## TGGT1_250810 (ribosomal protein RPL35) in Toxoplasma gondii

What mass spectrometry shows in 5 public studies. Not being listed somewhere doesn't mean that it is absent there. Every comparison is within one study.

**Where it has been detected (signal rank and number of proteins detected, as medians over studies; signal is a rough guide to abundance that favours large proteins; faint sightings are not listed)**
cultured cells; #420 of 2600 (1 study)
tachyzoites; #570 of 4400 (3 studies, 350 to 920)

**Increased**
Toxoplasma gondii infection vs uninfected — cultured human cells — quantified only in infected (n=6)

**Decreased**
iron depletion (deferoxamine) vs control — Toxoplasma gondii GT1 tachyzoites purified from infected human foreskin fibroblast cultures — 1.5× (n=3)